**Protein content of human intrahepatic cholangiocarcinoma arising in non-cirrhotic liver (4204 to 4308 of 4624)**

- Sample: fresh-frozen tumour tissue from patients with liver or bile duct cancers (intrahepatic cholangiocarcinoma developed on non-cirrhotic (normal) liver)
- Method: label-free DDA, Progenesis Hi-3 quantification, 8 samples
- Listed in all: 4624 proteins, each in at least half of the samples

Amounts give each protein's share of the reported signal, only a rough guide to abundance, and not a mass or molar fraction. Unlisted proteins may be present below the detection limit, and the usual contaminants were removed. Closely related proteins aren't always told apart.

{"rank": 4204, "gene_name": "NCKAP1L", "accession": "P55160", "name": "Nck-associated protein 1-like", "share (ppm)": 2, "found_in": "8/8"}
{"rank": 4205, "gene_name": "CSNK1G3", "accession": "Q9Y6M4", "name": "Casein kinase I isoform gamma-3", "share (ppm)": 2, "found_in": "8/8"}
{"rank": 4206, "gene_name": "RAB3GAP1", "accession": "Q15042", "name": "Rab3 GTPase-activating protein catalytic subunit", "share (ppm)": 2, "found_in": "8/8"}
{"rank": 4207, "gene_name": "CYP4F22", "accession": "Q6NT55", "name": "Ultra-long-chain fatty acid omega-hydroxylase", "share (ppm)": 2, "found_in": "8/8"}
{"rank": 4208, "gene_name": "SLC25A42", "accession": "Q86VD7", "name": "Mitochondrial coenzyme A transporter SLC25A42", "share (ppm)": 2, "found_in": "8/8"}
{"rank": 4209, "gene_name": "TP53BP1", "accession": "Q12888", "name": "TP53-binding protein 1", "share (ppm)": 2, "found_in": "7/8"}
{"rank": 4210, "gene_name": "GPT", "accession": "P24298", "name": "Alanine aminotransferase 1", "share (ppm)": 2, "found_in": "8/8"}
{"rank": 4211, "gene_name": "CTSE", "accession": "P14091", "name": "Cathepsin E", "share (ppm)": 2, "found_in": "8/8"}
{"rank": 4212, "gene_name": "FBXO21", "accession": "O94952", "name": "F-box only protein 21", "share (ppm)": 2, "found_in": "8/8"}
{"rank": 4213, "gene_name": "PFN2", "accession": "P35080", "name": "Profilin-2", "share (ppm)": 2, "found_in": "8/8"}
{"rank": 4214, "gene_name": "CYP4X1", "accession": "Q8N118", "name": "Cytochrome P450 4X1", "share (ppm)": 2, "found_in": "8/8"}
{"rank": 4215, "gene_name": "EPHA4", "accession": "P54764", "name": "Ephrin type-A receptor 4", "share (ppm)": 2, "found_in": "8/8"}
{"rank": 4216, "gene_name": "UAP1", "accession": "Q16222", "name": "UDP-N-acetylhexosamine pyrophosphorylase", "share (ppm)": 2, "found_in": "8/8"}
{"rank": 4217, "gene_name": "SMPD3", "accession": "Q9NY59", "name": "Sphingomyelin phosphodiesterase 3", "share (ppm)": 2, "found_in": "8/8"}
{"rank": 4218, "gene_name": "UBE2J2", "accession": "Q8N2K1", "name": "Ubiquitin-conjugating enzyme E2 J2", "share (ppm)": 2, "found_in": "8/8"}
{"rank": 4219, "gene_name": "TMEM135", "accession": "Q86UB9", "name": "Transmembrane protein 135", "share (ppm)": 1.9, "found_in": "8/8"}
{"rank": 4220, "gene_name": "ITPRIP", "accession": "Q8IWB1", "name": "Inositol 1,4,5-trisphosphate receptor-interacting protein", "share (ppm)": 1.9, "found_in": "8/8"}
{"rank": 4221, "gene_name": "STX11", "accession": "O75558", "name": "Syntaxin-11", "share (ppm)": 1.9, "found_in": "8/8"}
{"rank": 4222, "gene_name": "GTF3C4", "accession": "Q9UKN8", "name": "General transcription factor 3C polypeptide 4", "share (ppm)": 1.9, "found_in": "8/8"}
{"rank": 4223, "gene_name": "SFRP2", "accession": "Q96HF1", "name": "Secreted frizzled-related protein 2", "share (ppm)": 1.9, "found_in": "8/8"}
{"rank": 4224, "gene_name": "ADGRA2", "accession": "Q96PE1", "name": "Adhesion G protein-coupled receptor A2", "share (ppm)": 1.9, "found_in": "8/8"}
{"rank": 4225, "gene_name": "ALDH3A1", "accession": "P30838", "name": "Aldehyde dehydrogenase, dimeric NADP-preferring", "share (ppm)": 1.9, "found_in": "8/8"}
{"rank": 4226, "gene_name": "PHKA2", "accession": "P46019", "name": "Phosphorylase b kinase regulatory subunit alpha, liver isoform", "share (ppm)": 1.9, "found_in": "8/8"}
{"rank": 4227, "gene_name": "ITSN2", "accession": "Q9NZM3", "name": "Intersectin-2", "share (ppm)": 1.9, "found_in": "8/8"}
{"rank": 4228, "gene_name": "ARHGEF40", "accession": "Q8TER5", "name": "Rho guanine nucleotide exchange factor 40", "share (ppm)": 1.9, "found_in": "7/8"}
{"rank": 4229, "gene_name": "SMARCA2", "accession": "P51531", "name": "SWI/SNF-related matrix-associated actin-dependent regulator of chromatin subfamily A member 2", "share (ppm)": 1.9, "found_in": "8/8"}
{"rank": 4230, "gene_name": "ATP8A1", "accession": "Q9Y2Q0", "name": "Phospholipid-transporting ATPase IA", "share (ppm)": 1.9, "found_in": "7/8"}
{"rank": 4231, "gene_name": "NHSL3", "accession": "Q9P206", "name": "NHS-like protein 3", "share (ppm)": 1.9, "found_in": "8/8"}
{"rank": 4232, "gene_name": "STARD3", "accession": "Q14849", "name": "StAR-related lipid transfer protein 3", "share (ppm)": 1.9, "found_in": "8/8"}
{"rank": 4233, "gene_name": "ADGRE2", "accession": "Q9UHX3", "name": "Adhesion G protein-coupled receptor E2", "share (ppm)": 1.9, "found_in": "8/8"}
{"rank": 4234, "gene_name": "SCYL2", "accession": "Q6P3W7", "name": "SCY1-like protein 2", "share (ppm)": 1.8, "found_in": "8/8"}
{"rank": 4235, "gene_name": "LRRC15", "accession": "Q8TF66", "name": "Leucine-rich repeat-containing protein 15", "share (ppm)": 1.8, "found_in": "8/8"}
{"rank": 4236, "gene_name": "CHPF", "accession": "Q8IZ52", "name": "Chondroitin sulfate synthase 2", "share (ppm)": 1.8, "found_in": "8/8"}
{"rank": 4237, "gene_name": "BTAF1", "accession": "O14981", "name": "TATA-binding protein-associated factor 172", "share (ppm)": 1.8, "found_in": "8/8"}
{"rank": 4238, "gene_name": "PAPLN", "accession": "O95428", "name": "Papilin", "share (ppm)": 1.8, "found_in": "8/8"}
{"rank": 4239, "gene_name": "SH3KBP1", "accession": "Q96B97", "name": "SH3 domain-containing kinase-binding protein 1", "share (ppm)": 1.8, "found_in": "8/8"}
{"rank": 4240, "gene_name": "GPX2", "accession": "P18283", "name": "Glutathione peroxidase 2", "share (ppm)": 1.8, "found_in": "8/8"}
{"rank": 4241, "gene_name": "MCUB", "accession": "Q9NWR8", "name": "Calcium uniporter regulatory subunit MCUb, mitochondrial", "share (ppm)": 1.8, "found_in": "8/8"}
{"rank": 4242, "gene_name": "MYORG", "accession": "Q6NSJ0", "name": "Myogenesis-regulating glycosidase", "share (ppm)": 1.8, "found_in": "8/8"}
{"rank": 4243, "gene_name": "KIF13B", "accession": "Q9NQT8", "name": "Kinesin-like protein KIF13B", "share (ppm)": 1.8, "found_in": "8/8"}
{"rank": 4244, "gene_name": "SRPK2", "accession": "P78362", "name": "SRSF protein kinase 2", "share (ppm)": 1.8, "found_in": "8/8"}
{"rank": 4245, "gene_name": "DYM", "accession": "Q7RTS9", "name": "Dymeclin", "share (ppm)": 1.8, "found_in": "8/8"}
{"rank": 4246, "gene_name": "MUC4", "accession": "Q99102", "name": "Mucin-4", "share (ppm)": 1.8, "found_in": "8/8"}
{"rank": 4247, "gene_name": "IGHV1-2", "accession": "P23083", "name": "Immunoglobulin heavy variable 1-2", "share (ppm)": 1.8, "found_in": "8/8"}
{"rank": 4248, "gene_name": "TECPR1", "accession": "Q7Z6L1", "name": "Tectonin beta-propeller repeat-containing protein 1", "share (ppm)": 1.8, "found_in": "8/8"}
{"rank": 4249, "gene_name": "IGKV3-15", "accession": "P01624", "name": "Immunoglobulin kappa variable 3-15", "share (ppm)": 1.7, "found_in": "8/8"}
{"rank": 4250, "gene_name": "CGREF1", "accession": "Q99674", "name": "Cell growth regulator with EF hand domain protein 1", "share (ppm)": 1.7, "found_in": "8/8"}
{"rank": 4251, "gene_name": "GNAO1", "accession": "P09471", "name": "Guanine nucleotide-binding protein G(o) subunit alpha", "share (ppm)": 1.7, "found_in": "8/8"}
{"rank": 4252, "gene_name": "POLDIP3", "accession": "Q9BY77", "name": "Polymerase delta-interacting protein 3", "share (ppm)": 1.7, "found_in": "8/8"}
{"rank": 4253, "gene_name": "EXOSC10", "accession": "Q01780", "name": "Exosome complex component 10", "share (ppm)": 1.7, "found_in": "8/8"}
{"rank": 4254, "gene_name": "FHIP2A", "accession": "Q5W0V3", "name": "FHF complex subunit HOOK interacting protein 2A", "share (ppm)": 1.7, "found_in": "8/8"}
{"rank": 4255, "gene_name": "PCK1", "accession": "P35558", "name": "Phosphoenolpyruvate carboxykinase, cytosolic [GTP]", "share (ppm)": 1.7, "found_in": "8/8"}
{"rank": 4256, "gene_name": "CALHM6", "accession": "Q5R3K3", "name": "Calcium homeostasis modulator protein 6", "share (ppm)": 1.7, "found_in": "8/8"}
{"rank": 4257, "gene_name": "EXT2", "accession": "Q93063", "name": "Exostosin-2", "share (ppm)": 1.7, "found_in": "8/8"}
{"rank": 4258, "gene_name": "DLGAP4", "accession": "Q9Y2H0", "name": "Disks large-associated protein 4", "share (ppm)": 1.7, "found_in": "8/8"}
{"rank": 4259, "gene_name": "PET117", "accession": "Q6UWS5", "name": "Protein PET117 homolog, mitochondrial", "share (ppm)": 1.7, "found_in": "8/8"}
{"rank": 4260, "gene_name": "ENTPD2", "accession": "Q9Y5L3", "name": "Ectonucleoside triphosphate diphosphohydrolase 2", "share (ppm)": 1.7, "found_in": "8/8"}
{"rank": 4261, "gene_name": "VPS26C", "accession": "O14972", "name": "Vacuolar protein sorting-associated protein 26C", "share (ppm)": 1.7, "found_in": "8/8"}
{"rank": 4262, "gene_name": "RCL1", "accession": "Q9Y2P8", "name": "RNA 3'-terminal phosphate cyclase-like protein", "share (ppm)": 1.7, "found_in": "8/8"}
{"rank": 4263, "gene_name": "STEAP2", "accession": "Q8NFT2", "name": "Metalloreductase STEAP2", "share (ppm)": 1.7, "found_in": "8/8"}
{"rank": 4264, "gene_name": "RAB20", "accession": "Q9NX57", "name": "Ras-related protein Rab-20", "share (ppm)": 1.7, "found_in": "8/8"}
{"rank": 4265, "gene_name": "ROBO1", "accession": "Q9Y6N7", "name": "Roundabout homolog 1", "share (ppm)": 1.7, "found_in": "8/8"}
{"rank": 4266, "gene_name": "HECTD3", "accession": "Q5T447", "name": "E3 ubiquitin-protein ligase HECTD3", "share (ppm)": 1.7, "found_in": "8/8"}
{"rank": 4267, "gene_name": "DDX52", "accession": "Q9Y2R4", "name": "Probable ATP-dependent RNA helicase DDX52", "share (ppm)": 1.7, "found_in": "8/8"}
{"rank": 4268, "gene_name": "ZNF512B", "accession": "Q96KM6", "name": "Zinc finger protein 512B", "share (ppm)": 1.6, "found_in": "8/8"}
{"rank": 4269, "gene_name": "FOSL2", "accession": "P15408", "name": "Fos-related antigen 2", "share (ppm)": 1.6, "found_in": "8/8"}
{"rank": 4270, "gene_name": "SRM", "accession": "P19623", "name": "Spermidine synthase", "share (ppm)": 1.6, "found_in": "8/8"}
{"rank": 4271, "gene_name": "C11orf54", "accession": "Q9H0W9", "name": "Ester hydrolase C11orf54", "share (ppm)": 1.6, "found_in": "8/8"}
{"rank": 4272, "gene_name": "LONP2", "accession": "Q86WA8", "name": "Lon protease homolog 2, peroxisomal", "share (ppm)": 1.6, "found_in": "8/8"}
{"rank": 4273, "gene_name": "PRPF38B", "accession": "Q5VTL8", "name": "Pre-mRNA-splicing factor 38B", "share (ppm)": 1.6, "found_in": "8/8"}
{"rank": 4274, "gene_name": "LMOD1", "accession": "P29536", "name": "Leiomodin-1", "share (ppm)": 1.6, "found_in": "8/8"}
{"rank": 4275, "gene_name": "FAM169A", "accession": "Q9Y6X4", "name": "Soluble lamin-associated protein of 75 kDa", "share (ppm)": 1.6, "found_in": "8/8"}
{"rank": 4276, "gene_name": "NAT1", "accession": "P18440", "name": "Arylamine N-acetyltransferase 1", "share (ppm)": 1.6, "found_in": "8/8"}
{"rank": 4277, "gene_name": "SMPD1", "accession": "P17405", "name": "Sphingomyelin phosphodiesterase", "share (ppm)": 1.6, "found_in": "8/8"}
{"rank": 4278, "gene_name": "DDR1", "accession": "Q08345", "name": "Epithelial discoidin domain-containing receptor 1", "share (ppm)": 1.6, "found_in": "8/8"}
{"rank": 4279, "gene_name": "TMUB1", "accession": "Q9BVT8", "name": "Transmembrane and ubiquitin-like domain-containing protein 1", "share (ppm)": 1.6, "found_in": "8/8"}
{"rank": 4280, "gene_name": "TTC17", "accession": "Q96AE7", "name": "Tetratricopeptide repeat protein 17", "share (ppm)": 1.6, "found_in": "8/8"}
{"rank": 4281, "gene_name": "B3GNT6", "accession": "Q6ZMB0", "name": "Acetylgalactosaminyl-O-glycosyl-glycoprotein beta-1,3-N-acetylglucosaminyltransferase", "share (ppm)": 1.6, "found_in": "8/8"}
{"rank": 4282, "gene_name": "ISG15", "accession": "P05161", "name": "Ubiquitin-like protein ISG15", "share (ppm)": 1.6, "found_in": "8/8"}
{"rank": 4283, "gene_name": "PANX1", "accession": "Q96RD7", "name": "Pannexin-1", "share (ppm)": 1.6, "found_in": "8/8"}
{"rank": 4284, "gene_name": "AMY2A", "accession": "P04746", "name": "Pancreatic alpha-amylase", "share (ppm)": 1.6, "found_in": "8/8"}
{"rank": 4285, "gene_name": "MOB1B", "accession": "Q7L9L4", "name": "MOB kinase activator 1B", "share (ppm)": 1.6, "found_in": "8/8"}
{"rank": 4286, "gene_name": "EPB41L4B", "accession": "Q9H329", "name": "Band 4.1-like protein 4B", "share (ppm)": 1.6, "found_in": "7/8"}
{"rank": 4287, "gene_name": "PITHD1", "accession": "Q9GZP4", "name": "PITH domain-containing protein 1", "share (ppm)": 1.6, "found_in": "8/8"}
{"rank": 4288, "gene_name": "HACL1", "accession": "Q9UJ83", "name": "2-hydroxyacyl-CoA lyase 1", "share (ppm)": 1.6, "found_in": "8/8"}
{"rank": 4289, "gene_name": "OGT", "accession": "O15294", "name": "UDP-N-acetylglucosamine--peptide N-acetylglucosaminyltransferase 110 kDa subunit", "share (ppm)": 1.6, "found_in": "8/8"}
{"rank": 4290, "gene_name": "CGN", "accession": "Q9P2M7", "name": "Cingulin", "share (ppm)": 1.6, "found_in": "8/8"}
{"rank": 4291, "gene_name": "TBL1XR1", "accession": "Q9BZK7", "name": "F-box-like/WD repeat-containing protein TBL1XR1", "share (ppm)": 1.5, "found_in": "8/8"}
{"rank": 4292, "gene_name": "PAK1", "accession": "Q13153", "name": "Serine/threonine-protein kinase PAK 1", "share (ppm)": 1.5, "found_in": "8/8"}
{"rank": 4293, "gene_name": "CLCN5", "accession": "P51795", "name": "H(+)/Cl(-) exchange transporter 5", "share (ppm)": 1.5, "found_in": "8/8"}
{"rank": 4294, "gene_name": "NOTCH2", "accession": "Q04721", "name": "Neurogenic locus notch homolog protein 2", "share (ppm)": 1.5, "found_in": "8/8"}
{"rank": 4295, "gene_name": "RPP40", "accession": "O75818", "name": "Ribonuclease P protein subunit p40", "share (ppm)": 1.5, "found_in": "8/8"}
{"rank": 4296, "gene_name": "APOBEC3F", "accession": "Q8IUX4", "name": "DNA dC->dU-editing enzyme APOBEC-3F", "share (ppm)": 1.5, "found_in": "8/8"}
{"rank": 4297, "gene_name": "PPFIBP2", "accession": "Q8ND30", "name": "Liprin-beta-2", "share (ppm)": 1.5, "found_in": "8/8"}
{"rank": 4298, "gene_name": "IL16", "accession": "Q14005", "name": "Pro-interleukin-16", "share (ppm)": 1.5, "found_in": "8/8"}
{"rank": 4299, "gene_name": "SMCHD1", "accession": "A6NHR9", "name": "Structural maintenance of chromosomes flexible hinge domain-containing protein 1", "share (ppm)": 1.4, "found_in": "8/8"}
{"rank": 4300, "gene_name": "ALG3", "accession": "Q92685", "name": "Dol-P-Man:Man(5)GlcNAc(2)-PP-Dol alpha-1,3-mannosyltransferase", "share (ppm)": 1.4, "found_in": "8/8"}
{"rank": 4301, "gene_name": "VAV2", "accession": "P52735", "name": "Guanine nucleotide exchange factor VAV2", "share (ppm)": 1.4, "found_in": "8/8"}
{"rank": 4302, "gene_name": "CCNK", "accession": "O75909", "name": "Cyclin-K", "share (ppm)": 1.4, "found_in": "8/8"}
{"rank": 4303, "gene_name": "SI", "accession": "P14410", "name": "Sucrase-isomaltase, intestinal", "share (ppm)": 1.4, "found_in": "8/8"}
{"rank": 4304, "gene_name": "XPC", "accession": "Q01831", "name": "DNA repair protein complementing XP-C cells", "share (ppm)": 1.4, "found_in": "8/8"}
{"rank": 4305, "gene_name": "MMRN2", "accession": "Q9H8L6", "name": "Multimerin-2", "share (ppm)": 1.4, "found_in": "8/8"}
{"rank": 4306, "gene_name": "NRP2", "accession": "O60462", "name": "Neuropilin-2", "share (ppm)": 1.4, "found_in": "8/8"}
{"rank": 4307, "gene_name": "WDR33", "accession": "Q9C0J8", "name": "pre-mRNA 3' end processing protein WDR33", "share (ppm)": 1.4, "found_in": "8/8"}
{"rank": 4308, "gene_name": "AMPD3", "accession": "Q01432", "name": "AMP deaminase 3", "share (ppm)": 1.4, "found_in": "8/8"}